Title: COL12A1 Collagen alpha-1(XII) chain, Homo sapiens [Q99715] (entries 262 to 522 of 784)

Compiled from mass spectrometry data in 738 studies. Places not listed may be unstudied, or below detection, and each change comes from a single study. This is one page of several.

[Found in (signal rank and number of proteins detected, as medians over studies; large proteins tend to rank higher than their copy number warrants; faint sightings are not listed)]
- PEO1 cells: #1900 of 6300 (1 study)
- cardiac microtissue: #1400 of 3300 (1 study)
- OVCAR-3 cells: #2300 of 8700 (2 studies, 2100 to 2500)
- cerebral organoids: #2000 of 6800 (4 studies, 390 to 4800)
- bronchial epithelial cells (Homo sapiens with Severe acute respiratory syndrome coronavirus 2): #1800 of 5400 (1 study)
- BT-474 cells: #1900 of 5800 (4 studies, 1500 to 4000)
- blood serum: #910 of 1300 (1 study)
- cardiac organoids: #1800 of 5200 (2 studies)
- MDA-MB-231-LM2 cells: #1900 of 5600 (1 study)
- AC16 cells: #2000 of 6500 (2 studies, 1100 to 3000)
- KURAMOCHI cells: #1800 of 5100 (1 study)
- liver spheroids: #2000 of 5900 (1 study)
- MCF7 cells: #1900 of 5600 (8 studies, middle half 1500 to 3000)
- cultured adipocytes: #2000 of 6000 (1 study)
- bronchial epithelial cells: #1900 of 5500 (1 study)
- skeletal muscle: #1400 of 3000 (7 studies, 860 to 3200)
- colon mucosa: #1600 of 3700 (4 studies, 590 to 2000)
- MDA-MB-231 cells: #2100 of 6400 (13 studies, middle half 1700 to 3900)
- lung endothelial cells: #2400 of 8500 (1 study)
- seminal vesicle: #1100 of 1800 (1 study)
- endometrium: #1700 of 4000 (1 study)
- cardiac fibroblasts: #1500 of 3200 (2 studies, 580 to 2500)
- umbilical vein endothelial cells: #2000 of 5400 (3 studies, 650 to 3500)
- retinal pigment epithelium: #2300 of 7100 (1 study)
- myospheres: #1400 of 2500 (1 study)
- iPSC-derived astrocytes: #2300 of 6800 (4 studies, 1000 to 3600)
- surgical drain fluid: #1100 of 1700 (1 study)
- bronchial epithelial cells (Homo sapiens with Severe acute respiratory syndrome-related coronavirus): #2000 of 5400 (1 study)
- trophoblast stem cells: #1800 of 4400 (1 study)
- anus: #1400 of 2600 (1 study)
- right atrium: #2100 of 5200 (2 studies, 1600 to 2500)
- Calu-3 cells: #2400 of 7400 (1 study)
- NIH:OVCAR-3 cells: #2000 of 4900 (1 study)
- pancreas: #2300 of 6300 (2 studies, 1200 to 3300)
- tonsil: #2000 of 5000 (1 study)
- 1321N1 cells: #3000 of 11000 (1 study)
- frontal lobe: #1600 of 2900 (1 study)
- HT-1080 cells: #2700 of 8500 (2 studies)
- MDA-MB-468 cells: #2700 of 8200 (2 studies, 1500 to 3800)
- blood outgrowth endothelial cells: #2700 of 8300 (1 study)
- anterior lens capsule: #2200 of 5500 (1 study)
- interventricular septum: #2200 of 5400 (1 study)
- prefrontal cortex: #2800 of 8500 (1 study)
- bile: #1400 of 2000 (2 studies, 1300 to 1400)
- meibomian gland carcinoma cells: #1800 of 3800 (1 study)
- LX-2 cells: #2600 of 7300 (2 studies, 2500 to 2700)
- Caki-1 cells: #1800 of 3400 (1 study)
- gastric cancer cell lines: #2600 of 7500 (1 study)
- brainstem: #1900 of 4000 (1 study)
- iPSC-derived macrophages: #2900 of 9100 (1 study)
- keratinocytes: #2000 of 4500 (2 studies, 1400 to 2700)
- BT-20 cells: #2800 of 8100 (1 study)
- NCI-H1975 cells: #2800 of 7900 (1 study)
- liver sinusoidal endothelial cells: #2600 of 6800 (1 study)
- epidermis: #1600 of 2600 (1 study)
- hTERT-BJ-5ta fibroblasts: #1500 of 2300 (1 study)
- MCF7 and T47D cells: #2800 of 7400 (1 study)
- fibroblasts (Homo sapiens with human cytomegalovirus): #2600 of 6600 (1 study)
- cardiac endothelial cells: #3000 of 8400 (1 study)
- liver: #2200 of 4800 (13 studies, middle half 1600 to 3000)
- kidney endothelial cells: #3000 of 8500 (1 study)
- gingival crevicular fluid (Homo sapiens with microbial community): #1600 of 2500 (1 study)
- iPSC-derived astrocytes (Homo sapiens with JC polyomavirus): #2800 of 7600 (1 study)
- OVSAHO cells: #2300 of 5000 (1 study)
- right atrial appendage: #2100 of 3900 (1 study)
- soleus muscle: #2000 of 3600 (1 study)
- embryoid bodies: #3300 of 9500 (1 study)
- Calu-3 cells (Homo sapiens with Severe acute respiratory syndrome coronavirus 2): #2900 of 7400 (2 studies)
- RT-112 cells: #1700 of 2600 (1 study)
- hippocampal graft (Homo sapiens with Mus musculus): #3000 of 7600 (1 study)
- exocrine pancreas: #2800 of 6700 (1 study)
- pancreatic islets: #2900 of 6900 (1 study)
- rectal cancer: #2200 of 4000 (1 study)
- SKOV3-IP1 cells: #2800 of 6300 (1 study)
- proximal tubular epithelial cells: #2800 of 6400 (1 study)
- MO3.13 cells: #2000 of 3200 (1 study)
- MFM223 and MDA-MB-231 cells: #2900 of 6900 (1 study)
- hippocampus: #2300 of 4200 (1 study)
- OKF6/TERT1 cells: #2300 of 4100 (1 study)
- hepatocyte-like cells: #2100 of 3300 (1 study)
- LPS141 cells: #2900 of 6600 (1 study)
- pancreatic cancer cells: #2300 of 4000 (1 study)
- K029A cells: #2900 of 6300 (1 study)
- brain microvascular endothelial cells: #2700 of 5300 (1 study)
- myocardium: #2900 of 6000 (1 study)
- hTERT RPE-1 cells: #3300 of 7800 (2 studies, 1400 to 5200)
- HaCaT cells: #3500 of 8400 (3 studies, 2000 to 4700)
- macrophages: #2400 of 3900 (1 study)
- CaOV3 cells: #2700 of 5000 (1 study)
- HT-29 cells: #3600 of 8600 (2 studies, 2100 to 5000)
- Caco-2 cells (Homo sapiens with Severe acute respiratory syndrome coronavirus 2): #3100 of 6300 (2 studies, 2500 to 3700)
- A1847 cells: #2600 of 4400 (1 study)
- GAMG cells: #3300 of 7000 (2 studies, 2100 to 4400)
- jejunal mucosa: #3200 of 6400 (1 study)
- A549 cells (Homo sapiens with Influenza B virus): #2900 of 5300 (1 study)
- CuFi-5 cells: #2400 of 3700 (1 study)
- SCC61 cells: #2300 of 3300 (1 study)
- BT40 cells: #2700 of 4600 (1 study)
- OVCAR-8 cells: #3200 of 6300 (2 studies, 2800 to 3600)
- CD4+CCR6+ T cells: #2900 of 5000 (1 study)
- urothelial tumor cells: #2600 of 3700 (1 study)
- diffuse intrinsic pontine glioma cells: #2600 of 3800 (1 study)
- PSN1 cells: #4100 of 8900 (1 study)
- HMC3 cells: #3900 of 8100 (2 studies, 2800 to 5000)
- SK-MEL-2 cells: #3500 of 6600 (1 study)
- HCT116 cells: #3700 of 7300 (12 studies, middle half 2900 to 4500)
- MCF10A cells: #3800 of 7400 (3 studies, 1800 to 4100)
- induced pluripotent stem cells: #4300 of 9600 (2 studies, 3100 to 5600)
- ES-2 cells: #3100 of 4800 (1 study)
- high-grade glioma: #3100 of 4600 (1 study)
- HPNE cells: #3200 of 4900 (1 study)
- HEK293 cells: #4100 of 7800 (6 studies, 2900 to 5900)
- MelJuSo cells: #3800 of 6700 (1 study)
- PC-3 cells: #4100 of 7500 (3 studies, 260 to 4700)
- A375 cells: #4100 of 7500 (2 studies, 4000 to 4200)
- aortic endothelial cells: #4400 of 8600 (1 study)
- urothelial cells: #4100 of 7500 (1 study)
- urothelial cells (Homo sapiens with BK polyomavirus): #4200 of 7500 (1 study)
- CA1 region of hippocampus: #3500 of 5300 (1 study)
- Panc 10.05 cells: #3600 of 5500 (1 study)
- JHOC-5 cells: #3500 of 5100 (1 study)
- A549 cells (Homo sapiens with Influenza A virus): #3700 of 5600 (1 study)
- liver endothelial cells: #4500 of 8400 (1 study)
- Huh7 cells: #4200 of 7400 (5 studies, 2600 to 5900)
- HaCaT cells (Homo sapiens with Human alphaherpesvirus 1): #3800 of 5800 (1 study)
- iPSC-derived cardiac cells: #4100 of 6800 (1 study)
- Flp-In T-REx 293 cells: #4600 of 8300 (1 study)
- A-498 cells: #4300 of 7400 (1 study)
- renal proximal tubular epithelial cells: #4400 of 7500 (1 study)
- HepG2 cells: #4500 of 7800 (3 studies, 3500 to 5300)
- PANC-1 cells: #4800 of 8600 (1 study)
- low-grade serous ovarian carcinoma cell lines: #3800 of 5500 (1 study)
- OV231 cells: #4400 of 7200 (1 study)
- renal proximal tubular epithelial cells (Homo sapiens with BK polyomavirus): #4500 of 7500 (1 study)
- RKO cells: #4100 of 6300 (2 studies, 3200 to 5000)
- endothelial colony forming cells: #4800 of 8300 (1 study)
- induced neurons: #4300 of 6500 (2 studies, 2100 to 6500)
- A549 cells: #5000 of 8200 (4 studies, 4300 to 5600)
- SK-MEL-147 cells: #5000 of 8000 (1 study)
- LM2 cells: #4800 of 7100 (1 study)
- OV81.2 cells: #4800 of 7200 (1 study)
- lymphoma cell lines: #5600 of 9100 (1 study)
- LS180 cells: #6100 of 11000 (1 study)
- cultured cancer cells: #5500 of 8300 (1 study)
- SK-MEL-28 cells: #6300 of 11000 (1 study)

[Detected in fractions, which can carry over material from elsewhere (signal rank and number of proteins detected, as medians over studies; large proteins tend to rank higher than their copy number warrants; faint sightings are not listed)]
- metastatic melanoma tissue, extracellular vesicles: #5 of 6000 (1 study)
- T-47D cells, extracellular vesicles: #2 of 690 (1 study)
- cancer-associated fibroblasts, culture medium: #4 of 2300 (2 studies, 3 to 5)
- WI-26 fibroblasts, culture medium: #5 of 2000 (1 study)
- anterior tibialis tendon, fascicles: #1 of 78 (1 study)
- lung cancer cell lines, culture medium: #8 of 4100 (1 study)
- trophectoderm stem cells, extracellular vesicles: #6 of 2300 (1 study)
- vascular smooth muscle cells, extracellular vesicles: #4 of 740 (1 study)
- lung fibroblasts, extracellular matrix: #5 of 850 (1 study)
- RPE-1 cells, culture medium: #4 of 410 (1 study)
- breast, extracellular matrix: #6 of 540 (1 study)
- ovary, extracellular matrix-enriched fraction: #4 of 220 (1 study)
- vascular smooth muscle cells, extracellular matrix: #6 of 480 (1 study)
- IMR-90 cells, culture medium: #5 of 270 (1 study)
- skin fibroblasts, extracellular vesicles: #7 of 520 (1 study)
- colorectal cancer cell lines, culture medium: #20 of 4100 (1 study)
- adipocytes, culture medium: #13 of 1600 (1 study)
- palmar fascia, culture medium: #4 of 140 (1 study)
- stem cells from human exfoliated deciduous teeth, culture medium: #16 of 2100 (1 study)
- dermis, salt-extractable matrix: #9 of 640 (1 study)
- breast fibroblasts, extracellular vesicles: #14 of 1100 (1 study)
- aorta, heparin cation exchange peak: #19 of 1900 (1 study)
- endometrial stromal cells, culture medium: #11 of 620 (1 study)
- MRC-5 cells, extracellular vesicles: #14 of 860 (2 studies, 2 to 26)
- fibroblasts, organelles: #42 of 6700 (1 study)
- fibroblasts, organelles (Homo sapiens with Murine respirovirus): #44 of 6700 (1 study)
- placental mesenchymal stromal cells, extracellular vesicles: #16 of 880 (1 study)
- LNCaP cells, extracellular vesicles: #34 of 3800 (1 study)
- dental pulp stem cells, culture medium: #27 of 2300 (1 study)
- U2OS cells, mitochondria: #27 of 2100 (1 study)
- pancreatic cancer cell lines, culture medium: #39 of 4100 (1 study)
- adipose-derived stem cells, culture medium: #17 of 700 (1 study)
- endometrial tumor, extracellular vesicles: #20 of 900 (1 study)
- amniotic mesenchymal stem cells, culture medium: #21 of 970 (1 study)
- dermal fibroblasts, culture medium: #16 of 540 (3 studies, 7 to 130)
- osteochondral explant culture medium, culture medium: #15 of 450 (1 study)
- H1975 cells, culture medium: #25 of 1200 (1 study)
- LN-308 cells, culture medium: #24 of 1100 (1 study)
- HS-5 cells, culture medium: #33 of 1900 (1 study)
- palmar fascia, decellularized extracellular matrix: #16 of 430 (1 study)
- Achilles tendon, fascicles: #6 of 59 (1 study)
- ASC52telo cells, extracellular vesicles: #51 of 3700 (1 study)
- T98G cells, culture medium: #18 of 450 (1 study)
- HNSCC cell lines, culture medium: #48 of 3000 (1 study)
- LAPC-4 cells, extracellular vesicles: #69 of 5600 (1 study)
- trophectoderm stem cells, nanovesicles: #42 of 2100 (1 study)
- mesenchymal stromal cells, extracellular vesicles: #44 of 2200 (1 study)
- lung, extracellular matrix: #17 of 320 (1 study)
- U251 cells, culture medium: #14 of 200 (1 study)
- LN-229 cells, culture medium: #14 of 200 (1 study)
- medulloblastoma cell lines, extracellular vesicles: #14 of 180 (1 study)
- bone marrow mesenchymal stromal cells, culture medium: #36 of 1100 (2 studies, 10 to 61)
- iPSC-derived cardiac fibroblast matrix, decellularized extracellular matrix: #83 of 5700 (1 study)
- fibroblasts, nucleus: #91 of 6600 (1 study)
- fibroblasts, nucleus (Homo sapiens with Murine respirovirus): #92 of 6600 (1 study)
- DOK cells, migrasomes: #56 of 2300 (1 study)
- H1703 cells, culture medium: #42 of 1100 (1 study)
- bone marrow mesenchymal stem cells, culture medium: #36 of 760 (2 studies, 4 to 68)
- omentum, extracellular matrix: #36 of 730 (1 study)
- blood vessel organoids, secretome: #31 of 510 (1 study)
- RL95-2 cells, extracellular vesicles: #53 of 1400 (1 study)
- cerebral cortex, microvessels: #120 of 6100 (1 study)
- aorta, anion exchange late peak: #56 of 1200 (1 study)
- aorta, whole extract: #64 of 1200 (1 study)
- aortic valve, core matrisome extract: #50 of 740 (1 study)
- MDA-MB-231 cells, culture medium: #90 of 2300 (4 studies, 48 to 160)
- keratinocytes, culture medium: #70 of 1400 (2 studies, 56 to 83)
- dermis, guanidine-extractable matrix: #22 of 140 (1 study)
- skin, soluble ECM extract: #50 of 700 (1 study)
- LN-18 cells, culture medium: #43 of 510 (1 study)
- RPE-1 cells, cell-derived extracellular matrix: #67 of 1200 (1 study)
- adipose-derived mesenchymal stromal cells, culture medium: #58 of 870 (4 studies, 25 to 97)
- brain microvessels, microvessels: #80 of 1600 (1 study)
- 3D bone model, culture medium: #99 of 2300 (1 study)
- HUVEC, culture medium: #120 of 3100 (1 study)
- trophectoderm stem cells, cell surface: #68 of 1000 (1 study)
- BxPC-3 cells, culture medium: #110 of 2600 (1 study)
- MDA-MB-468 cells, culture medium: #120 of 2400 (1 study)
- glioblastoma cells, culture medium: #110 of 2400 (1 study)
- amniotic epithelial cells, culture medium: #71 of 890 (1 study)
- prefrontal cortex, extracellular matrix: #45 of 350 (1 study)
- atherosclerotic plaque, culture medium: #54 of 470 (1 study)
- articular cartilage explants, culture medium: #54 of 460 (1 study)
- fibroblasts, culture medium: #58 of 510 (2 studies, 5 to 110)
- cerebellum, extracellular matrix: #51 of 390 (1 study)
- mesenchymal stromal cells, culture medium: #32 of 150 (1 study)
- brain tumor, extracellular matrix: #49 of 340 (1 study)
- lung, insoluble fraction: #100 of 1400 (1 study)
- Wharton's jelly mesenchymal stem cells, culture medium: #30 of 120 (1 study)
- cardiac progenitor cells, extracellular vesicles: #88 of 960 (2 studies, 13 to 160)
- NCI-H358 cells in decellularized lung scaffold, extracellular matrix extract (Homo sapiens with Rattus norvegicus): #160 of 3000 (1 study)
- anterior tibialis tendon, interfascicular matrix: #30 of 110 (1 study)
- YTS-1 cells, extracellular vesicles: #61 of 410 (1 study)
- HPDE cells, culture medium: #130 of 2000 (1 study)
- mesenchymal stem cells, culture medium: #110 of 950 (1 study)
- Caco-2 cells, culture medium: #160 of 2200 (1 study)
- IMR-90 cells, lysosomes: #130 of 1300 (1 study)
- H2228 cells, culture medium: #140 of 1300 (1 study)
- HCT116 cells, culture medium: #180 of 2400 (2 studies, 91 to 280)
- lung scaffold, decellularized extracellular matrix: #83 of 480 (1 study)
- frontal cortex, sarkosyl-insoluble fraction: #100 of 720 (1 study)
- glioblastoma cells, mitochondria-associated membranes: #340 of 7500 (1 study)
- hippocampus, extracellular matrix: #88 of 500 (1 study)
- HBEC34-KT cells, culture medium: #280 of 5000 (1 study)
- aorta, anion exchange early peak: #140 of 1200 (1 study)
- PANC-1 cells, culture medium: #160 of 1600 (1 study)
- angular gyrus, sarkosyl-insoluble fraction: #360 of 7500 (1 study)
- kidney tubulointerstitium, cellular fraction: #190 of 2000 (1 study)
- amniotic fluid, depleted of abundant proteins (Homo sapiens with Human cytomegalovirus): #130 of 960 (1 study)
- AC16 cells, extracellular vesicles: #190 of 2000 (1 study)
- A431 cells, culture medium: #150 of 1100 (1 study)
- musculoskeletal amyloidoma, Congo red-positive regions: #74 of 260 (1 study)
- induced pluripotent stem cells, culture medium: #200 of 1600 (1 study)
- PC-3 cells, extracellular vesicles: #240 of 2100 (2 studies, 130 to 350)
- cancer-associated myofibroblasts, culture medium: #180 of 1000 (1 study)
- HaCaT cells, culture medium: #200 of 1200 (2 studies, 170 to 230)